**Golgi protein 1 (PF3D7_1320000) in Plasmodium falciparum [A0A5K1K8Q9]**

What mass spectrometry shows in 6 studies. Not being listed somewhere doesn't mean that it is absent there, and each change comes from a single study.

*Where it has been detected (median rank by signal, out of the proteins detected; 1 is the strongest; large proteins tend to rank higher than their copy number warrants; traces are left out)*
• cultured cells (Plasmodium falciparum with Homo sapiens) — no. 670 of 2500 (1 study)
• gametocytes — no. 780 of 3300 (2 studies, 500 to 1100)
• asexual blood stage (Plasmodium falciparum with Homo sapiens) — no. 1100 of 5900 (1 study)
• cultured cells — no. 930 of 3800 (2 studies, 620 to 1200)
• stage V gametocytes — no. 1600 of 2300 (1 study)